C-type lectin domain family 1 member A (Clec1a), Mus musculus

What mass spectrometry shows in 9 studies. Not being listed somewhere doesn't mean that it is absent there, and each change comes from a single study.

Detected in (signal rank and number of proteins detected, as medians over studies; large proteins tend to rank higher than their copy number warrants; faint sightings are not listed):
* glomerulus	#2100 of 6300 (1 study)
* lung	#2900 of 8200 (6 studies, 990 to 4800)
* glomerular endothelial cells	#2700 of 4000 (1 study)
* kidney glomerulus	#4100 of 8800 (1 study)
* glomeruli	#4400 of 9700 (1 study)